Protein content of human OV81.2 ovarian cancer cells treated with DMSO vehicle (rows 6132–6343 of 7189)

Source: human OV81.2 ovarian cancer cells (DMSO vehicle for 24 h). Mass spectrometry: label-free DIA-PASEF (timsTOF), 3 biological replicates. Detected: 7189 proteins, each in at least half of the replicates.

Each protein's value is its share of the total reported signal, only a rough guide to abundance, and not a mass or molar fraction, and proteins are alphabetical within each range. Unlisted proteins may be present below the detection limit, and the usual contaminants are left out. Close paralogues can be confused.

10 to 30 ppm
* ABCC5 ATP-binding cassette sub-family C member 5 [O15440]
* AGO3 Protein argonaute-3 [Q9H9G7]
* ARHGEF40 Rho guanine nucleotide exchange factor 40 [Q8TER5]
* ASAH1 Acid ceramidase [Q13510]
* BAG1 BAG family molecular chaperone regulator 1 [Q99933]
* BTBD1 BTB/POZ domain-containing protein 1 [Q9H0C5]
* C6orf89 Bombesin receptor-activated protein C6orf89 [Q6UWU4]
* CACNA2D2 Voltage-dependent calcium channel subunit alpha-2/delta-2 [Q9NY47]
* CYBRD1 Plasma membrane ascorbate-dependent reductase CYBRD1 [Q53TN4]
* DCAF10 DDB1- and CUL4-associated factor 10 [Q5QP82]
* DLG5 Disks large homolog 5 [Q8TDM6]
* ERCC6 DNA excision repair protein ERCC-6 [Q03468]
* GALNS N-acetylgalactosamine-6-sulfatase [P34059]
* GORASP1 Golgi reassembly-stacking protein 1 [Q9BQQ3]
* GPX4 Phospholipid hydroperoxide glutathione peroxidase GPX4 [P36969]
* GRB10 Growth factor receptor-bound protein 10 [Q13322]
* GUF1 Translation factor GUF1, mitochondrial [Q8N442]
* HDAC6 Protein deacetylase HDAC6 [Q9UBN7]
* LAMB1 Laminin subunit beta-1 [P07942]
* LIX1L LIX1-like protein [Q8IVB5]
* MBOAT2 Membrane-bound glycerophospholipid O-acyltransferase 2 [Q6ZWT7]
* MGLL Monoglyceride lipase [Q99685]
* PARP9 Protein mono-ADP-ribosyltransferase PARP9 [Q8IXQ6]
* PAX6 Paired box protein Pax-6 [P26367]
* PKP1 Plakophilin-1 [Q13835]
* POLR3K DNA-directed RNA polymerase III subunit RPC10 [Q9Y2Y1]
* PPP1R9A Neurabin-1 [Q9ULJ8]
* PTPRJ Receptor-type tyrosine-protein phosphatase eta [Q12913]
* SCAMP4 Secretory carrier-associated membrane protein 4 [Q969E2]
* SERPINB8 Serpin B8 [P50452]
* SLU7 Pre-mRNA-splicing factor SLU7 [O95391]
* SMYD3 Histone-lysine N-methyltransferase SMYD3 [Q9H7B4]
* SPRYD7 SPRY domain-containing protein 7 [Q5W111]
* STXBP4 Syntaxin-binding protein 4 [Q6ZWJ1]
* SUV39H2 Histone-lysine N-methyltransferase SUV39H2 [Q9H5I1]
* TANC2 Protein TANC2 [Q9HCD6]
* TLCD4 TLC domain-containing protein 4 [Q96MV1]
* TSC22D2 TSC22 domain family protein 2 [O75157]
* TSPYL2 Testis-specific Y-encoded-like protein 2 [Q9H2G4]
* ZNF131 Zinc finger protein 131 [P52739]

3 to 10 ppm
* ABLIM1 Actin-binding LIM protein 1 [O14639]
* ACD Adrenocortical dysplasia protein homolog [Q96AP0]
* ACTN2 Alpha-actinin-2 [P35609]
* ADARB1 Double-stranded RNA-specific editase 1 [P78563]
* ADNP2 Activity-dependent neuroprotector homeobox protein 2 [Q6IQ32]
* ALKBH1 Nucleic acid dioxygenase ALKBH1 [Q13686]
* AMMECR1 Nuclear protein AMMECR1 [Q9Y4X0]
* ANKRD11 Ankyrin repeat domain-containing protein 11 [Q6UB99]
* AP5Z1 AP-5 complex subunit zeta-1 [O43299]
* APC Adenomatous polyposis coli protein [P25054]
* ARB2A Cotranscriptional regulator ARB2A [Q8WUF8]
* ARHGAP27 Rho GTPase-activating protein 27 [Q6ZUM4]
* ARID4A AT-rich interactive domain-containing protein 4A [P29374]
* ATF2 Cyclic AMP-dependent transcription factor ATF-2 [P15336]
* ATL1 Atlastin-1 [Q8WXF7]
* B3GNT2 N-acetyllactosaminide beta-1,3-N-acetylglucosaminyltransferase 2 [Q9NY97]
* BMP2K BMP-2-inducible protein kinase [Q9NSY1]
* BST2 Bone marrow stromal antigen 2 [Q10589]
* BTN2A1 Butyrophilin subfamily 2 member A1 [Q7KYR7]
* C2CD3 C2 domain-containing protein 3 [Q4AC94]
* C7orf25 UPF0415 protein C7orf25 [Q9BPX7]
* CCDC174 Coiled-coil domain-containing protein 174 [Q6PII3]
* CDC42EP2 Cdc42 effector protein 2 [O14613]
* CDK18 Cyclin-dependent kinase 18 [Q07002]
* CDK5RAP2 CDK5 regulatory subunit-associated protein 2 [Q96SN8]
* CEP192 Centrosomal protein of 192 kDa [Q8TEP8]
* CHCHD4 Mitochondrial intermembrane space import and assembly protein 40 [Q8N4Q1]
* CHTF8 Chromosome transmission fidelity protein 8 homolog [P0CG13]
* CIZ1 Cip1-interacting zinc finger protein [Q9ULV3]
* CLCN5 H(+)/Cl(-) exchange transporter 5 [P51795]
* CLDND1 Claudin domain-containing protein 1 [Q9NY35]
* CLEC16A Protein CLEC16A [Q2KHT3]
* CNTNAP1 Contactin-associated protein 1 [P78357]
* COL3A1 Collagen alpha-1(III) chain [P02461]
* CREBBP CREB-binding protein [Q92793]
* CTNNB1 Catenin beta-1 [P35222]
* CTU2 Cytoplasmic tRNA 2-thiolation protein 2 [Q2VPK5]
* CYTH3 Cytohesin-3 [O43739]
* DDX19B ATP-dependent RNA helicase DDX19B [Q9UMR2]
* DESI2 Deubiquitinase DESI2 [Q9BSY9]
* DHRS13 Dehydrogenase/reductase SDR family member 13 [Q6UX07]
* DIPK1A Divergent protein kinase domain 1A [Q5T7M9]
* DMAC2 Distal membrane-arm assembly complex protein 2 [Q9NW81]
* DMD Dystrophin [P11532]
* DOLK Dolichol kinase [Q9UPQ8]
* DONSON Protein downstream neighbor of Son [Q9NYP3]
* DPY19L3 Protein C-mannosyl-transferase DPY19L3 [Q6ZPD9]
* EPS8L1 Epidermal growth factor receptor kinase substrate 8-like protein 1 [Q8TE68]
* ERBB2 Receptor tyrosine-protein kinase erbB-2 [P04626]
* ETV6 Transcription factor ETV6 [P41212]
* FAM169A Soluble lamin-associated protein of 75 kDa [Q9Y6X4]
* FAM76B Protein FAM76B [Q5HYJ3]
* FBXO38 F-box only protein 38 [Q6PIJ6]
* FGD1 FYVE, RhoGEF and PH domain-containing protein 1 [P98174]
* FHIP1B FHF complex subunit HOOK-interacting protein 1B [Q8N612]
* FOXC2 Forkhead box protein C2 [Q99958]
* GFPT2 Glutamine--fructose-6-phosphate aminotransferase [isomerizing] 2 [O94808]
* GGA3 ADP-ribosylation factor-binding protein GGA3 [Q9NZ52]
* GHITM Growth hormone-inducible transmembrane protein [Q9H3K2]
* GMNN Geminin [O75496]
* GNPTAB N-acetylglucosamine-1-phosphotransferase subunits alpha/beta [Q3T906]
* GPRC5A Retinoic acid-induced protein 3 [Q8NFJ5]
* GRAMD1B Protein Aster-B [Q3KR37]
* HERC6 Probable E3 ubiquitin-protein ligase HERC6 [Q8IVU3]
* HERPUD2 Homocysteine-responsive endoplasmic reticulum-resident ubiquitin-like domain member 2 protein [Q9BSE4]
* HLA-E HLA class I histocompatibility antigen, alpha chain E [P13747]
* HMGN4 High mobility group nucleosome-binding domain-containing protein 4 [O00479]
* HSD17B8 (3R)-3-hydroxyacyl-CoA dehydrogenase [Q92506]
* HYI Putative hydroxypyruvate isomerase [Q5T013]
* IFT122 Intraflagellar transport protein 122 homolog [Q9HBG6]
* IFT20 Intraflagellar transport protein 20 homolog [Q8IY31]
* IGSF3 Immunoglobulin superfamily member 3 [O75054]
* IKBKE Inhibitor of nuclear factor kappa-B kinase subunit epsilon [Q14164]
* IL10RB Interleukin-10 receptor subunit beta [Q08334]
* ING4 Inhibitor of growth protein 4 [Q9UNL4]
* INO80 Chromatin-remodeling ATPase INO80 [Q9ULG1]
* KDM4A Lysine-specific demethylase 4A [O75164]
* KRIT1 Krev interaction trapped protein 1 [O00522]
* LAMC2 Laminin subunit gamma-2 [Q13753]
* LIMCH1 LIM and calponin homology domains-containing protein 1 [Q9UPQ0]
* LIN7A Protein lin-7 homolog A [O14910]
* LRRC8D Volume-regulated anion channel subunit LRRC8D [Q7L1W4]
* MAN2A2 Alpha-mannosidase 2x [P49641]
* MARCHF6 E3 ubiquitin-protein ligase MARCHF6 [O60337]
* MARCKS Myristoylated alanine-rich C-kinase substrate [P29966]
* MBD4 Methyl-CpG-binding domain protein 4 [O95243]
* MBTPS2 Membrane-bound transcription factor site-2 protease [O43462]
* MEAF6 Chromatin modification-related protein MEAF6 [Q9HAF1]
* METAP1D Methionine aminopeptidase 1D, mitochondrial [Q6UB28]
* MIDEAS Mitotic deacetylase-associated SANT domain protein [Q6PJG2]
* MPV17L2 Mpv17-like protein 2 [Q567V2]
* MTFR1 Mitochondrial fission regulator 1 [Q15390]
* MYBL2 Myb-related protein B [P10244]
* MYO1D Unconventional myosin-Id [O94832]
* NAA80 N-alpha-acetyltransferase 80 [Q93015]
* NBR1 Next to BRCA1 gene 1 protein [Q14596]
* NECTIN1 Nectin-1 [Q15223]
* NFRKB Nuclear factor related to kappa-B-binding protein [Q6P4R8]
* NIPA1 Magnesium transporter NIPA1 [Q7RTP0]
* NLRX1 NLR family member X1 [Q86UT6]
* OSBPL5 Oxysterol-binding protein-related protein 5 [Q9H0X9]
* P2RX4 P2X purinoceptor 4 [Q99571]
* PALM Paralemmin-1 [O75781]
* PALM2AKAP2 PALM2-AKAP2 fusion protein [Q9Y2D5]
* PAM Peptidyl-glycine alpha-amidating monooxygenase [P19021]
* PAPOLG Poly(A) polymerase gamma [Q9BWT3]
* PAPSS2 Bifunctional 3'-phosphoadenosine 5'-phosphosulfate synthase 2 [O95340]
* PCGF6 Polycomb group RING finger protein 6 [Q9BYE7]
* PCNT Pericentrin [O95613]
* PHYHD1 Phytanoyl-CoA dioxygenase domain-containing protein 1 [Q5SRE7]
* PIEZO1 Piezo-type mechanosensitive ion channel component 1 [Q92508]
* PITPNC1 Cytoplasmic phosphatidylinositol transfer protein 1 [Q9UKF7]
* PKNOX1 Homeobox protein PKNOX1 [P55347]
* PLEKHF2 Pleckstrin homology domain-containing family F member 2 [Q9H8W4]
* PMF1 Polyamine-modulated factor 1 [Q6P1K2]
* PMS2 Mismatch repair endonuclease PMS2 [P54278]
* PNISR Arginine/serine-rich protein PNISR [Q8TF01]
* POGK Pogo transposable element with KRAB domain [Q9P215]
* POMGNT1 Protein O-linked-mannose beta-1,2-N-acetylglucosaminyltransferase 1 [Q8WZA1]
* POTEE POTE ankyrin domain family member E [Q6S8J3]
* PRDM10 PR domain zinc finger protein 10 [Q9NQV6]
* PTPRG Receptor-type tyrosine-protein phosphatase gamma [P23470]
* RAB3IL1 Guanine nucleotide exchange factor for Rab-3A [Q8TBN0]
* RANBP10 Ran-binding protein 10 [Q6VN20]
* RASSF7 Ras association domain-containing protein 7 [Q02833]
* RASSF8 Ras association domain-containing protein 8 [Q8NHQ8]
* RECQL5 ATP-dependent DNA helicase Q5 [O94762]
* RETREG2 Reticulophagy regulator 2 [Q8NC44]
* RNF149 E3 ubiquitin-protein ligase RNF149 [Q8NC42]
* RPAP2 Putative RNA polymerase II subunit B1 CTD phosphatase RPAP2 [Q8IXW5]
* RPP25 Ribonuclease P protein subunit p25 [Q9BUL9]
* RRN3 RNA polymerase I-specific transcription initiation factor RRN3 [Q9NYV6]
* SATB2 DNA-binding protein SATB2 [Q9UPW6]
* SCAP Sterol regulatory element-binding protein cleavage-activating protein [Q12770]
* SECISBP2 Selenocysteine insertion sequence-binding protein 2 [Q96T21]
* SH3KBP1 SH3 domain-containing kinase-binding protein 1 [Q96B97]
* SIK3 Serine/threonine-protein kinase SIK3 [Q9Y2K2]
* SINHCAF SIN3-HDAC complex-associated factor [Q9NP50]
* SLC17A5 Sialin [Q9NRA2]
* SMPDL3B Acid sphingomyelinase-like phosphodiesterase 3b [Q92485]
* SNAPC1 snRNA-activating protein complex subunit 1 [Q16533]
* SNX33 Sorting nexin-33 [Q8WV41]
* SPINDOC Spindlin interactor and repressor of chromatin-binding protein [Q9BUA3]
* STAT2 Signal transducer and activator of transcription 2 [P52630]
* SYT1 Synaptotagmin-1 [P21579]
* TAOK2 Serine/threonine-protein kinase TAO2 [Q9UL54]
* TAPT1 Transmembrane anterior posterior transformation protein 1 homolog [Q6NXT6]
* TARBP1 tRNA (guanosine(18)-2'-O)-methyltransferase TARBP1 [Q13395]
* TCIRG1 V-type proton ATPase 116 kDa subunit a 3 [Q13488]
* TK2 Thymidine kinase 2, mitochondrial [O00142]
* TMEM168 Transmembrane protein 168 [Q9H0V1]
* TMEM62 Transmembrane protein 62 [Q0P6H9]
* TNIP1 TNFAIP3-interacting protein 1 [Q15025]
* TRPM4 Transient receptor potential cation channel subfamily M member 4 [Q8TD43]
* TRPM7 Transient receptor potential cation channel subfamily M member 7 [Q96QT4]
* TTC7A Tetratricopeptide repeat protein 7A [Q9ULT0]
* TUBD1 Tubulin delta chain [Q9UJT1]
* TUBGCP6 Gamma-tubulin complex component 6 [Q96RT7]
* UNK RING finger protein unkempt homolog [Q9C0B0]
* UQCC1 Ubiquinol-cytochrome c reductase complex assembly factor 1 [Q9NVA1]
* UQCC6 Ubiquinol-cytochrome c reductase complex assembly factor 6 [Q69YU5]
* WDR45 WD repeat domain phosphoinositide-interacting protein 4 [Q9Y484]
* WEE1 Wee1-like protein kinase [P30291]
* WHR1 Winged helix repair factor 1 [P49842]
* XYLT2 Xylosyltransferase 2 [Q9H1B5]
* YIF1B Protein YIF1B [Q5BJH7]
* YTHDF1 YTH domain-containing family protein 1 [Q9BYJ9]
* ZCCHC9 Zinc finger CCHC domain-containing protein 9 [Q8N567]
* ZDHHC20 Palmitoyltransferase ZDHHC20 [Q5W0Z9]
* ZMAT5 Zinc finger matrin-type protein 5 [Q9UDW3]
* ZNF579 Zinc finger protein 579 [Q8NAF0]
* ZNF691 Zinc finger protein 691 [Q5VV52]